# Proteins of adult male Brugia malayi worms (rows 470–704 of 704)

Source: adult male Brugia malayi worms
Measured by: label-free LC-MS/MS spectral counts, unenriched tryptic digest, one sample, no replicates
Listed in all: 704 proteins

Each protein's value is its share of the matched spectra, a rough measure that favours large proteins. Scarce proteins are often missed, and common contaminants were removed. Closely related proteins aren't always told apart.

{"symbol": "bma-rps-11", "protein_id": "A0A0J9XUF9", "description": "Small ribosomal subunit protein uS17", "amount (%)": 0.032}
{"symbol": "Bm1_00275", "protein_id": "A0A5S6PT77", "description": "Skp1-related protein", "amount (%)": 0.032}
{"symbol": "bma-ttr-41", "protein_id": "A0A0H5SAB8", "description": "BMA-TTR-41", "amount (%)": 0.032}
{"symbol": "Bm6398", "protein_id": "A0A4E9FJA5", "description": "Bm6398, isoform c", "amount (%)": 0.032}
{"symbol": "Bm17575", "protein_id": "A0A4E9FDX0", "description": "N-acyl-aliphatic-L-amino acid amidohydrolase", "amount (%)": 0.032}
{"symbol": "Bma-mlp-1", "protein_id": "A0A1I9FZX5", "description": "BMA-MLP-1, isoform c", "amount (%)": 0.032}
{"symbol": "Bma-rpl-9", "protein_id": "A0A1U7F457", "description": "Large ribosomal subunit protein uL6", "amount (%)": 0.032}
{"symbol": "bma-pas-6", "protein_id": "A0A0K0J8C5", "description": "Proteasome subunit alpha type", "amount (%)": 0.032}
{"symbol": "Bma-mtch-1", "protein_id": "A0A1I9G3L3", "description": "BMA-MTCH-1, isoform c", "amount (%)": 0.027}
{"symbol": "bma-paa-1", "protein_id": "A0A0J9XLP4", "description": "Protein phosphatase PP2A regulatory subunit A", "amount (%)": 0.027}
{"symbol": "bma-rpl-26", "protein_id": "A0A1I9GCN2", "description": "60S ribosomal protein L26, putative", "amount (%)": 0.027}
{"symbol": "bma-let-60", "protein_id": "A0A0K0J2J0", "description": "small monomeric GTPase", "amount (%)": 0.027}
{"symbol": "Bm4944", "protein_id": "A0A0J9XV57", "description": "Bm4944, isoform e", "amount (%)": 0.027}
{"symbol": "Bm4303", "protein_id": "A0A4E9F9C1", "description": "Trypsin inhibitor, putative", "amount (%)": 0.027}
{"symbol": "bma-vha-9", "protein_id": "A0A1I9G267", "description": "V-type proton ATPase subunit F", "amount (%)": 0.027}
{"symbol": "bma-rla-2", "protein_id": "A0A0K0JQB1", "description": "Large ribosomal subunit protein P2", "amount (%)": 0.027}
{"symbol": "Bm3796", "protein_id": "A0A4E9FNH6", "description": "Major sperm protein", "amount (%)": 0.027}
{"symbol": "Bma-rab-7", "protein_id": "A0A1P6BLP4", "description": "BMA-RAB-7, isoform c", "amount (%)": 0.027}
{"symbol": "bma-hprt-1", "protein_id": "A0A0H5S2S1", "description": "Hypoxanthine phosphoribosyltransferase", "amount (%)": 0.027}
{"symbol": "Bma-rsp-3.3", "protein_id": "A0A5S6PD69", "description": "RRM domain-containing protein", "amount (%)": 0.027}
{"symbol": "A0A8L7T8Z8", "protein_id": "A0A8L7T8Z8", "description": "E2 ubiquitin-conjugating enzyme", "amount (%)": 0.027}
{"symbol": "Bm6239", "protein_id": "A0A0I9R306", "description": "Sigma non-opioid intracellular receptor 1", "amount (%)": 0.027}
{"symbol": "Bm9715", "protein_id": "A0A0J9XSZ6", "description": "Bm9715, isoform a", "amount (%)": 0.027}
{"symbol": "Bma-exc-9", "protein_id": "A0A0J9Y7X0", "description": "Cysteine-rich protein 1", "amount (%)": 0.027}
{"symbol": "bma-rps-20", "protein_id": "A0A0K0JRG3", "description": "Small ribosomal subunit protein uS10", "amount (%)": 0.027}
{"symbol": "Bm10410", "protein_id": "A0A0K0IN56", "description": "Bm10410", "amount (%)": 0.027}
{"symbol": "bma-atp-3", "protein_id": "A0A0J9XNU5", "description": "Oligomycin sensitivity conferral protein", "amount (%)": 0.027}
{"symbol": "bma-usp-14", "protein_id": "A0A1U7F451", "description": "Ubiquitin carboxyl-terminal hydrolase", "amount (%)": 0.027}
{"symbol": "Bma-rps-21", "protein_id": "A0A1I9G276", "description": "40S ribosomal protein S21", "amount (%)": 0.027}
{"symbol": "A0A8L7T890", "protein_id": "A0A8L7T890", "description": "PH domain containing protein", "amount (%)": 0.027}
{"symbol": "Bm2376", "protein_id": "A0A0H5S420", "description": "Bm2376", "amount (%)": 0.027}
{"symbol": "Bma-unc-95", "protein_id": "A0A4E9FS53", "description": "LIM zinc-binding domain-containing protein", "amount (%)": 0.027}
{"symbol": "bma-rpl-3", "protein_id": "A0A158PYZ0", "description": "60S ribosomal protein L3, putative", "amount (%)": 0.027}
{"symbol": "Bm13964", "protein_id": "A0A1I9G2L1", "description": "6-phosphogluconate dehydrogenase, decarboxylating", "amount (%)": 0.027}
{"symbol": "Bm13860", "protein_id": "A0A1I9GD19", "description": "ATP synthase subunit gamma", "amount (%)": 0.027}
{"symbol": "bma-snb-1", "protein_id": "A0A0K0JK39", "description": "Synaptobrevin-1", "amount (%)": 0.027}
{"symbol": "Bma-dnj-19", "protein_id": "A0A4E9FHB4", "description": "DnaJ protein, putative", "amount (%)": 0.027}
{"symbol": "Bm10070", "protein_id": "A0A4E9FMT7", "description": "Uncharacterized protein", "amount (%)": 0.027}
{"symbol": "Bma-tbb-6", "protein_id": "A0A0J9XTX5", "description": "Tubulin beta chain", "amount (%)": 0.027}
{"symbol": "Bm11557", "protein_id": "A0A4E9FE01", "description": "Superoxide dismutase", "amount (%)": 0.027}
{"symbol": "Bm7991", "protein_id": "A0A4E9EPM0", "description": "Bm7991", "amount (%)": 0.027}
{"symbol": "Bm10618", "protein_id": "A0A1I9G415", "description": "Bm10618", "amount (%)": 0.027}
{"symbol": "Bm9052", "protein_id": "A0A4E9F1K3", "description": "Bm9052", "amount (%)": 0.027}
{"symbol": "Bm5638", "protein_id": "A0A0J9XNP2", "description": "Bm5638", "amount (%)": 0.027}
{"symbol": "bma-gsp-1", "protein_id": "A0A0J9XZA1", "description": "Serine/threonine-protein phosphatase", "amount (%)": 0.027}
{"symbol": "Bma-pkg-1", "protein_id": "A0A1U7F0T0", "description": "cGMP-dependent protein kinase egl-4", "amount (%)": 0.027}
{"symbol": "Bma-moma-1", "protein_id": "A0A0J9Y090", "description": "MICOS complex subunit", "amount (%)": 0.027}
{"symbol": "bma-dpy-18.2", "protein_id": "A0A1P6BZ71", "description": "procollagen-proline 4-dioxygenase", "amount (%)": 0.027}
{"symbol": "Bm6047", "protein_id": "A0A0H5SHJ5", "description": "Cytochrome b-c1 complex subunit 6", "amount (%)": 0.027}
{"symbol": "bma-rpl-15", "protein_id": "A0A0J9Y8G1", "description": "Ribosomal protein L15", "amount (%)": 0.027}
{"symbol": "Bm1677", "protein_id": "A0A0K0J2G2", "description": "Uridine kinase", "amount (%)": 0.027}
{"symbol": "bma-rab-14", "protein_id": "A0A0H5S331", "description": "Ras-related protein Rab-14", "amount (%)": 0.027}
{"symbol": "Bma-tps-2", "protein_id": "A0A4E9FGW5", "description": "alpha,alpha-trehalose-phosphate synthase (UDP-forming)", "amount (%)": 0.027}
{"symbol": "Bma-atp-5", "protein_id": "A0A0J9XXH7", "description": "ATP synthase subunit d, mitochondrial", "amount (%)": 0.027}
{"symbol": "Bm8029", "protein_id": "A0A4E9FJ76", "description": "PRA1 family protein", "amount (%)": 0.027}
{"symbol": "Bm9083", "protein_id": "A0A0K0JY22", "description": "Lactoylglutathione lyase", "amount (%)": 0.027}
{"symbol": "Bm10991", "protein_id": "A0A0K0IQ83", "description": "Bm10991", "amount (%)": 0.027}
{"symbol": "Bma-eif-3.J", "protein_id": "A0A0H5SIV7", "description": "BMA-EIF-3.J", "amount (%)": 0.027}
{"symbol": "Bm6811", "protein_id": "A0A0J9Y0U2", "description": "Bm6811", "amount (%)": 0.027}
{"symbol": "Bma-copb-1", "protein_id": "A0A1P6BLV5", "description": "Coatomer subunit beta", "amount (%)": 0.027}
{"symbol": "Bma-lec-5", "protein_id": "A0A1I9G236", "description": "Galectin", "amount (%)": 0.027}
{"symbol": "bma-pbs-2", "protein_id": "A0A0J9XUD6", "description": "proteasome endopeptidase complex", "amount (%)": 0.027}
{"symbol": "Bma-pbs-1", "protein_id": "A0A1P6BLH3", "description": "Proteasome subunit beta", "amount (%)": 0.027}
{"symbol": "bma-seld-1", "protein_id": "A0A0K0JNN8", "description": "BMA-SELD-1, isoform c", "amount (%)": 0.027}
{"symbol": "bma-rpl-13", "protein_id": "A0A1S0T0D4", "description": "60S ribosomal protein L13", "amount (%)": 0.027}
{"symbol": "Bma-unc-68", "protein_id": "A0A1P6C3Y0", "description": "BMA-UNC-68, isoform i", "amount (%)": 0.027}
{"symbol": "bma-dars-1", "protein_id": "A0A0H5SBN9", "description": "Aspartate--tRNA ligase, cytoplasmic", "amount (%)": 0.027}
{"symbol": "Bm2865", "protein_id": "A0A0J9XNX0", "description": "Bm2865", "amount (%)": 0.027}
{"symbol": "Bm9133", "protein_id": "A0A0J9XLH0", "description": "Bm9133", "amount (%)": 0.027}
{"symbol": "Bma-tns-1", "protein_id": "A0A4E9FJH6", "description": "Tensin, putative", "amount (%)": 0.027}
{"symbol": "bma-pas-5", "protein_id": "A0A0K0IYH9", "description": "Proteasome subunit alpha type", "amount (%)": 0.027}
{"symbol": "Bma-dnj-20", "protein_id": "A0A4E9F807", "description": "DnaJ homolog dnj-20", "amount (%)": 0.027}
{"symbol": "Bm10577", "protein_id": "A0A0J9XYX7", "description": "Major sperm protein", "amount (%)": 0.027}
{"symbol": "Bm5610", "protein_id": "A0A1P6C537", "description": "Tyrosine-protein kinase", "amount (%)": 0.021}
{"symbol": "bma-sec-24.1", "protein_id": "A0A0J9Y382", "description": "BMA-SEC-24.1, isoform b", "amount (%)": 0.021}
{"symbol": "Bma-pmk-1", "protein_id": "A0A0K0J2R4", "description": "mitogen-activated protein kinase", "amount (%)": 0.021}
{"symbol": "Bma-cah-5", "protein_id": "A0A7I4KJ21", "description": "Carbonic anhydrase", "amount (%)": 0.021}
{"symbol": "Bm6724", "protein_id": "A0A0I9N5K1", "description": "Bm6724", "amount (%)": 0.021}
{"symbol": "Bm4155", "protein_id": "A0A0H5RZM6", "description": "Bm4155", "amount (%)": 0.021}
{"symbol": "Bma-aqp-3", "protein_id": "A0A4E9F0Z6", "description": "Major intrinsic protein", "amount (%)": 0.021}
{"symbol": "bma-bckd-1a", "protein_id": "A0A0H5S2B9", "description": "2-oxoisovalerate dehydrogenase subunit alpha", "amount (%)": 0.021}
{"symbol": "Bm5773", "protein_id": "A0A0J9Y206", "description": "Bm5773", "amount (%)": 0.021}
{"symbol": "Bm9217", "protein_id": "A0A0K0JYI1", "description": "Bm9217", "amount (%)": 0.021}
{"symbol": "bma-pdha-1.1", "protein_id": "A0A0K0IQJ7", "description": "pyruvate dehydrogenase (acetyl-transferring)", "amount (%)": 0.021}
{"symbol": "bma-gpc-1", "protein_id": "A0A0J9XVA6", "description": "Guanine nucleotide-binding protein subunit gamma", "amount (%)": 0.021}
{"symbol": "Bm1_04880", "protein_id": "A0A0H5S3W7", "description": "Bm4093", "amount (%)": 0.021}
{"symbol": "A0A7I4KPX4", "protein_id": "A0A7I4KPX4", "description": "V-type proton ATPase subunit S1/VOA1 transmembrane domain-containing protein", "amount (%)": 0.021}
{"symbol": "Bma-fce-1", "protein_id": "A0A1I9G4L4", "description": "CAAX prenyl protease", "amount (%)": 0.021}
{"symbol": "Bm10259", "protein_id": "A0A0I9N5Z9", "description": "Bm10259, isoform a", "amount (%)": 0.021}
{"symbol": "Bma-abts-1", "protein_id": "A0A4E9FGV2", "description": "Anion exchange protein", "amount (%)": 0.021}
{"symbol": "Bma-clic-1", "protein_id": "A0A1P6BIC6", "description": "Clathrin light chain", "amount (%)": 0.021}
{"symbol": "Bma-pyk-2.2", "protein_id": "A0A0H5S8I5", "description": "Pyruvate kinase", "amount (%)": 0.021}
{"symbol": "Bm7903", "protein_id": "A0A4E9FTR6", "description": "Bm7903", "amount (%)": 0.021}
{"symbol": "b20", "protein_id": "Q8T4L4", "description": "B20-1 protein", "amount (%)": 0.021}
{"symbol": "Bma-cpl-1.1", "protein_id": "Q75PZ5", "description": "Cathepsin L-like", "amount (%)": 0.021}
{"symbol": "bma-acer-1.1", "protein_id": "A0A0H5S8H0", "description": "Acetyl-CoA hydrolase/transferase C-terminal domain-containing protein", "amount (%)": 0.021}
{"symbol": "Bm6201", "protein_id": "A0A0H5S906", "description": "Bm6201", "amount (%)": 0.021}
{"symbol": "Bm2229", "protein_id": "A0A0K0J508", "description": "Bm2229", "amount (%)": 0.021}
{"symbol": "bma-mev-1", "protein_id": "A0A0K0JJQ0", "description": "BMA-MEV-1", "amount (%)": 0.021}
{"symbol": "Bm8094", "protein_id": "A0A4E9F1H1", "description": "Uncharacterized protein", "amount (%)": 0.021}
{"symbol": "FKBP13", "protein_id": "O96335", "description": "peptidylprolyl isomerase", "amount (%)": 0.021}
{"symbol": "bma-rps-28", "protein_id": "A0A0K0J071", "description": "Small ribosomal subunit protein eS28", "amount (%)": 0.021}
{"symbol": "Bma-cash-1", "protein_id": "A0A0H5SKR8", "description": "BMA-CASH-1", "amount (%)": 0.021}
{"symbol": "bma-tmed-10", "protein_id": "A0A0K0IZE7", "description": "Bm13890", "amount (%)": 0.021}
{"symbol": "bma-rpl-14", "protein_id": "A0A0J9XP03", "description": "Large ribosomal subunit protein eL14", "amount (%)": 0.021}
{"symbol": "Bm8001", "protein_id": "A0A4E9FXX0", "description": "BTB domain-containing protein", "amount (%)": 0.021}
{"symbol": "bma-sft-1.2", "protein_id": "A0A0H5RZR0", "description": "SURF1-like protein", "amount (%)": 0.021}
{"symbol": "Bm2877", "protein_id": "A0A0K0J7V9", "description": "Histone H2A", "amount (%)": 0.021}
{"symbol": "bma-rpl-17", "protein_id": "A0A0K0JP61", "description": "Large ribosomal subunit protein uL22", "amount (%)": 0.021}
{"symbol": "Bma-tag-210", "protein_id": "A0A0I9N856", "description": "Obg-like ATPase 1", "amount (%)": 0.021}
{"symbol": "Bm1_11415", "protein_id": "A0A5S6PTF6", "description": "NADH dehydrogenase [ubiquinone] 1 alpha subcomplex subunit 9, mitochondrial", "amount (%)": 0.021}
{"symbol": "Bma-rpl-6", "protein_id": "A0A4E9F4I1", "description": "Large ribosomal subunit protein eL6", "amount (%)": 0.021}
{"symbol": "Bm13978", "protein_id": "A0A4E9EY54", "description": "mannose-6-phosphate isomerase", "amount (%)": 0.021}
{"symbol": "Bm6162", "protein_id": "A0A0H5S2X3", "description": "1810034M08Rik protein, putative", "amount (%)": 0.021}
{"symbol": "A0A4E9FMT1", "protein_id": "A0A4E9FMT1", "description": "Adenosylhomocysteinase", "amount (%)": 0.021}
{"symbol": "Bma-uggt-1", "protein_id": "A0A0K0JDM9", "description": "BMA-UGGT-1", "amount (%)": 0.021}
{"symbol": "bma-rab-5.2", "protein_id": "A0A0H5BRY3", "description": "small monomeric GTPase", "amount (%)": 0.021}
{"symbol": "Bm17768", "protein_id": "A0A4E9FP28", "description": "Saccharopine dehydrogenase NADP binding domain-containing protein", "amount (%)": 0.021}
{"symbol": "Bma-cri-3", "protein_id": "A0A4E9F3S9", "description": "Mitochondrial glycoprotein", "amount (%)": 0.021}
{"symbol": "Bma-hrp-2", "protein_id": "A0A0I9NB42", "description": "BMA-HRP-2, isoform a", "amount (%)": 0.021}
{"symbol": "bma-vha-14", "protein_id": "A0A0K0IZD9", "description": "BMA-VHA-14", "amount (%)": 0.021}
{"symbol": "Bm5037", "protein_id": "A0A0H5SSD3", "description": "Bm5037", "amount (%)": 0.021}
{"symbol": "bma-gcs-1", "protein_id": "A0A158T1F1", "description": "Glutamate--cysteine ligase", "amount (%)": 0.021}
{"symbol": "Bma-asm-1", "protein_id": "A0A0K0J2S9", "description": "Sphingomyelin phosphodiesterase", "amount (%)": 0.021}
{"symbol": "Bm1_44405", "protein_id": "A0A0K0IP49", "description": "carbonyl reductase (NADPH)", "amount (%)": 0.021}
{"symbol": "bma-idhb-1", "protein_id": "A0A0H5S228", "description": "Isocitrate dehydrogenase", "amount (%)": 0.021}
{"symbol": "bma-rps-8", "protein_id": "A0A0K0J019", "description": "40S ribosomal protein S8", "amount (%)": 0.021}
{"symbol": "bma-amph-1", "protein_id": "A0A0K0JF81", "description": "BMA-AMPH-1", "amount (%)": 0.021}
{"symbol": "Bm7104", "protein_id": "A0A4E9EW33", "description": "Isocitrate dehydrogenase", "amount (%)": 0.021}
{"symbol": "Bm10909", "protein_id": "A0A0J9Y2G5", "description": "Cyanate hydratase", "amount (%)": 0.021}
{"symbol": "Bma-erp-1", "protein_id": "A0A1I9G297", "description": "BMA-ERP-1, isoform g", "amount (%)": 0.021}
{"symbol": "Bma-pas-7", "protein_id": "A0A0I9N568", "description": "BMA-PAS-7", "amount (%)": 0.021}
{"symbol": "Bm5112", "protein_id": "A0A5S6PP86", "description": "aralkylamine N-acetyltransferase", "amount (%)": 0.021}
{"symbol": "bma-rla-0", "protein_id": "A0A0K0IYX6", "description": "60S acidic ribosomal protein P0", "amount (%)": 0.021}
{"symbol": "Bma-hsp-43", "protein_id": "A0A1P6CGY2", "description": "BMA-HSP-43, isoform a", "amount (%)": 0.021}
{"symbol": "Bm6484", "protein_id": "A0A0I9N5J6", "description": "Bm6484", "amount (%)": 0.021}
{"symbol": "bma-rpl-5", "protein_id": "A0A0I9N4S6", "description": "Large ribosomal subunit protein uL18", "amount (%)": 0.021}
{"symbol": "bma-rpn-3", "protein_id": "A0A0J9Y767", "description": "BMA-RPN-3", "amount (%)": 0.021}
{"symbol": "Bma-cah-3", "protein_id": "A0A0I9N4W9", "description": "Carbonic anhydrase", "amount (%)": 0.021}
{"symbol": "Bm4225", "protein_id": "A0A4E9EY58", "description": "Nucleolar protein 16", "amount (%)": 0.021}
{"symbol": "bma-cyn-5", "protein_id": "A0A0J9XM43", "description": "Peptidyl-prolyl cis-trans isomerase", "amount (%)": 0.021}
{"symbol": "Bma-rpn-2", "protein_id": "A0A4E9EYH7", "description": "26S proteasome non-ATPase regulatory subunit 1", "amount (%)": 0.021}
{"symbol": "Bm59", "protein_id": "A0A4E9FF08", "description": "MFS domain-containing protein", "amount (%)": 0.021}
{"symbol": "Bma-tag-196", "protein_id": "A0A0J9XKB3", "description": "BMA-TAG-196", "amount (%)": 0.021}
{"symbol": "Bm6962", "protein_id": "A0A0J9XKE0", "description": "NADH dehydrogenase [ubiquinone] 1 alpha subcomplex subunit 2", "amount (%)": 0.021}
{"symbol": "bma-lam-2", "protein_id": "A0A0J9XNX7", "description": "BMA-LAM-2, isoform d", "amount (%)": 0.021}
{"symbol": "Bm1593", "protein_id": "A0A4E9FR75", "description": "NUC domain-containing protein", "amount (%)": 0.021}
{"symbol": "Bma-nuo-1", "protein_id": "A0A0K0J4J0", "description": "NADH dehydrogenase [ubiquinone] flavoprotein 1, mitochondrial", "amount (%)": 0.021}
{"symbol": "Bm3342", "protein_id": "A0A1P6BXG4", "description": "Bm3342", "amount (%)": 0.021}
{"symbol": "Bma-rme-1", "protein_id": "A0A1I9G8A8", "description": "BMA-RME-1, isoform b", "amount (%)": 0.021}
{"symbol": "Bm4397", "protein_id": "A0A0H5S520", "description": "Bm4397", "amount (%)": 0.021}
{"symbol": "Bma-pptr-1", "protein_id": "A0A7I4KMN3", "description": "Serine/threonine protein phosphatase 2A regulatory subunit", "amount (%)": 0.021}
{"symbol": "Bm2529", "protein_id": "A0A0J9Y8S4", "description": "Bm2529", "amount (%)": 0.021}
{"symbol": "bma-rps-12", "protein_id": "A0A0J9XLT0", "description": "40S ribosomal protein S12", "amount (%)": 0.021}
{"symbol": "Bm2228", "protein_id": "A0A4E9F650", "description": "Protein quiver", "amount (%)": 0.021}
{"symbol": "Bma-dhs-2.5", "protein_id": "A0A0H5S4H6", "description": "Bm4431", "amount (%)": 0.021}
{"symbol": "Bma-nuo-5", "protein_id": "A0A0K0JNQ8", "description": "NADH-ubiquinone oxidoreductase 75 kDa subunit, mitochondrial", "amount (%)": 0.021}
{"symbol": "bma-lin-53", "protein_id": "A0A0K0IYK4", "description": "Probable histone-binding protein lin-53", "amount (%)": 0.021}
{"symbol": "bma-sec-11", "protein_id": "A0A0J9Y5K5", "description": "Signal peptidase complex catalytic subunit SEC11", "amount (%)": 0.021}
{"symbol": "Bm4461", "protein_id": "A0A7I4KJ26", "description": "glycogenin glucosyltransferase", "amount (%)": 0.016}
{"symbol": "bma-szy-2", "protein_id": "A0A0H5S6A2", "description": "Bm6355", "amount (%)": 0.016}
{"symbol": "Bm4582", "protein_id": "A0A0K0JFB2", "description": "Bm4582", "amount (%)": 0.016}
{"symbol": "bma-ndx-2", "protein_id": "A0A0K0JLV3", "description": "ADP-sugar pyrophosphatase, putative", "amount (%)": 0.016}
{"symbol": "Bm4014", "protein_id": "A0A4E9FDG0", "description": "Abnormal cell migration protein 18-like fibronectin type I domain-containing protein", "amount (%)": 0.016}
{"symbol": "bma-rps-7", "protein_id": "A0A0J9Y8F8", "description": "40S ribosomal protein S7", "amount (%)": 0.016}
{"symbol": "Bma-vha-16", "protein_id": "A0A1I9G668", "description": "V-type proton ATPase subunit", "amount (%)": 0.016}
{"symbol": "Bma-mag-1", "protein_id": "A0A0K0JID9", "description": "BMA-MAG-1", "amount (%)": 0.016}
{"symbol": "Bm7847", "protein_id": "A0A1I9GBQ3", "description": "Bm7847", "amount (%)": 0.016}
{"symbol": "Bm1194", "protein_id": "A0A4E9F1I2", "description": "Bm1194", "amount (%)": 0.016}
{"symbol": "Bm4941", "protein_id": "A0A1P6C2X4", "description": "Bm4941, isoform b", "amount (%)": 0.016}
{"symbol": "Bma-rps-29", "protein_id": "A0A1I9G6C9", "description": "Small ribosomal subunit protein uS14", "amount (%)": 0.016}
{"symbol": "Bm4803", "protein_id": "A0A0H5S1A6", "description": "arginine kinase", "amount (%)": 0.016}
{"symbol": "Bma-ribo-1", "protein_id": "A0A0K0JKY4", "description": "Dolichyl-diphosphooligosaccharide--protein glycosyltransferase subunit 1", "amount (%)": 0.016}
{"symbol": "Bm1778", "protein_id": "A0A0J9Y927", "description": "ATP-citrate synthase", "amount (%)": 0.016}
{"symbol": "Bm4209", "protein_id": "A0A4E9EZ85", "description": "fumarate reductase (NADH)", "amount (%)": 0.016}
{"symbol": "bma-rpt-5", "protein_id": "A0A0K0JEX2", "description": "26S protease regulatory subunit 6A, putative", "amount (%)": 0.016}
{"symbol": "Bm2299", "protein_id": "A0A1P6BTS5", "description": "Kinesin light chain", "amount (%)": 0.016}
{"symbol": "Bm6815", "protein_id": "A0A1P6C981", "description": "Bm6815, isoform c", "amount (%)": 0.016}
{"symbol": "Bma-ttll-12", "protein_id": "A0A0K0J8I0", "description": "BMA-TTLL-12", "amount (%)": 0.016}
{"symbol": "bma-rpl-7", "protein_id": "A0A0I9N3I6", "description": "Large ribosomal subunit protein uL30", "amount (%)": 0.016}
{"symbol": "Bma-dnj-13", "protein_id": "A0A0J9XYB9", "description": "DnaJ homolog subfamily B member 13", "amount (%)": 0.016}
{"symbol": "Bm6013", "protein_id": "A0A4E9FJV0", "description": "Glycerol-3-phosphate dehydrogenase", "amount (%)": 0.016}
{"symbol": "Bm7779", "protein_id": "A0A0H5RZ24", "description": "Bm7779", "amount (%)": 0.016}
{"symbol": "Bma-unc-59", "protein_id": "A0A0J9YBV4", "description": "Septin", "amount (%)": 0.016}
{"symbol": "Bma-asb-1", "protein_id": "A0A0H5S422", "description": "ATP synthase subunit b", "amount (%)": 0.016}
{"symbol": "bma-letm-1", "protein_id": "A0A0H5S117", "description": "Mitochondrial proton/calcium exchanger protein", "amount (%)": 0.016}
{"symbol": "bma-bud-13", "protein_id": "A0A0H5SGZ5", "description": "BUD13 homolog", "amount (%)": 0.016}
{"symbol": "Bm500", "protein_id": "A0A0I9N5C0", "description": "Bm500", "amount (%)": 0.016}
{"symbol": "bma-eif-6", "protein_id": "A0A0J9Y5A4", "description": "Eukaryotic translation initiation factor 6", "amount (%)": 0.016}
{"symbol": "Bm1_35600", "protein_id": "A0A8L7SKE0", "description": "BMA-HEH-1", "amount (%)": 0.016}
{"symbol": "bma-txl-1", "protein_id": "A0A0H5SRG5", "description": "Bm6793", "amount (%)": 0.016}
{"symbol": "Bm7021", "protein_id": "A0A0K0JQL3", "description": "Bm7021", "amount (%)": 0.016}
{"symbol": "Bm1575", "protein_id": "A0A4E9G181", "description": "Uncharacterized protein", "amount (%)": 0.016}
{"symbol": "bma-rps-16", "protein_id": "A0A0J9XMG4", "description": "Small ribosomal subunit protein uS9", "amount (%)": 0.016}
{"symbol": "Bma-rab-18", "protein_id": "A0A1I9G785", "description": "small monomeric GTPase", "amount (%)": 0.016}
{"symbol": "Bm8502", "protein_id": "A0A4E9FXX7", "description": "Histidine acid phosphatase family protein", "amount (%)": 0.016}
{"symbol": "Bma-clp-1.1", "protein_id": "A0A4E9F8K5", "description": "Bm2028, isoform f", "amount (%)": 0.016}
{"symbol": "Bma-gsnl-1", "protein_id": "A0A4E9EWZ6", "description": "Gelsolin-like domain-containing protein", "amount (%)": 0.016}
{"symbol": "bma-snr-1", "protein_id": "A0A1U7F1K3", "description": "Small nuclear ribonucleoprotein Sm D3", "amount (%)": 0.016}
{"symbol": "Bm3374", "protein_id": "A0A4E9FXP7", "description": "Endo/exonuclease/phosphatase domain-containing protein", "amount (%)": 0.016}
{"symbol": "Bm7553", "protein_id": "A0A0K0JSV6", "description": "Bm7553", "amount (%)": 0.016}
{"symbol": "bma-vps-32.1", "protein_id": "A0A0K0J890", "description": "Bm2970", "amount (%)": 0.016}
{"symbol": "Bma-bub-3", "protein_id": "A0A1P6BLI1", "description": "BMA-BUB-3, isoform d", "amount (%)": 0.016}
{"symbol": "Bma-frm-4", "protein_id": "A0A1I9G3C5", "description": "BMA-FRM-4, isoform f", "amount (%)": 0.016}
{"symbol": "bma-sbds-1", "protein_id": "A0A0K0JM58", "description": "Ribosome maturation protein SBDS", "amount (%)": 0.016}
{"symbol": "Bma-scm-1", "protein_id": "A0A0I9N795", "description": "Secretory carrier-associated membrane protein", "amount (%)": 0.016}
{"symbol": "bma-tmed-12", "protein_id": "A0A0K0JF10", "description": "Bm4518", "amount (%)": 0.016}
{"symbol": "Bma-rpl-18", "protein_id": "A0A1I9G167", "description": "Large ribosomal subunit protein eL18", "amount (%)": 0.016}
{"symbol": "Bma-nuo-6", "protein_id": "A0A0J9Y791", "description": "NADH dehydrogenase [ubiquinone] 1 beta subcomplex subunit 4", "amount (%)": 0.016}
{"symbol": "Bm13824", "protein_id": "A0A1I9GBB4", "description": "Succinate--CoA ligase", "amount (%)": 0.016}
{"symbol": "bma-mbf-1", "protein_id": "A0A0H5SBF1", "description": "BMA-MBF-1", "amount (%)": 0.016}
{"symbol": "Bma-chp-1", "protein_id": "A0A0K0JRP1", "description": "BMA-CHP-1, isoform b", "amount (%)": 0.016}
{"symbol": "bma-dlc-1", "protein_id": "A0A0K0J050", "description": "Dynein light chain", "amount (%)": 0.016}
{"symbol": "Bm7191", "protein_id": "A0A0I9NBN2", "description": "Bm7191", "amount (%)": 0.016}
{"symbol": "Bm6940", "protein_id": "A0A0J9XZE2", "description": "Bm6940", "amount (%)": 0.016}
{"symbol": "Bma-vig-1", "protein_id": "A0A0H5S2C6", "description": "BMA-VIG-1", "amount (%)": 0.016}
{"symbol": "bma-sdhd-1", "protein_id": "A0A0I9N5R9", "description": "Succinate dehydrogenase [ubiquinone] cytochrome b small subunit", "amount (%)": 0.016}
{"symbol": "bma-cisd-1", "protein_id": "A0A0H5S7X8", "description": "Bm6130", "amount (%)": 0.016}
{"symbol": "Bm1698", "protein_id": "A0A4E9FIS2", "description": "COX6C domain-containing protein", "amount (%)": 0.016}
{"symbol": "Bm1_42140", "protein_id": "A8Q3T2", "description": "ATPase ASNA1 homolog", "amount (%)": 0.016}
{"symbol": "Bm10179", "protein_id": "A0A4E9F2U3", "description": "N-acetyltransferase domain-containing protein", "amount (%)": 0.016}
{"symbol": "Bm7628", "protein_id": "A0A4E9FE93", "description": "Bm7628", "amount (%)": 0.016}
{"symbol": "bma-cap-2", "protein_id": "A0A0H5S6L4", "description": "F-actin-capping protein subunit beta", "amount (%)": 0.016}
{"symbol": "Bm6864", "protein_id": "A0A0K0JPY6", "description": "ATP-dependent RNA helicase", "amount (%)": 0.016}
{"symbol": "Bm9259", "protein_id": "A0A0J9XQA0", "description": "Guanine nucleotide-binding protein subunit gamma", "amount (%)": 0.016}
{"symbol": "bma-rnp-4", "protein_id": "A0A0K0JI98", "description": "RNA-binding protein 8A", "amount (%)": 0.016}
{"symbol": "Bm12733", "protein_id": "A0A4E9F248", "description": "CX domain-containing protein", "amount (%)": 0.016}
{"symbol": "Bma-lap-2", "protein_id": "A0A4E9FSX9", "description": "Cytosol aminopeptidase domain-containing protein", "amount (%)": 0.016}
{"symbol": "Bm13778", "protein_id": "A0A0K0IYY8", "description": "Superoxide dismutase", "amount (%)": 0.016}
{"symbol": "bma-rab-6.1", "protein_id": "A0A0I9N546", "description": "BMA-RAB-6.2", "amount (%)": 0.016}
{"symbol": "Bm4637", "protein_id": "A0A1I9GC68", "description": "Bm4637", "amount (%)": 0.016}
{"symbol": "Bma-hxk-1.3", "protein_id": "A0A4E9FWV5", "description": "Phosphotransferase", "amount (%)": 0.016}
{"symbol": "Bma-dnj-7", "protein_id": "A0A0I9N506", "description": "BMA-DNJ-7, isoform a", "amount (%)": 0.016}
{"symbol": "bma-arx-1", "protein_id": "A0A0H5S060", "description": "Actin-related protein 3", "amount (%)": 0.016}
{"symbol": "Bm1204", "protein_id": "A0A4E9FRS2", "description": "Major sperm protein", "amount (%)": 0.016}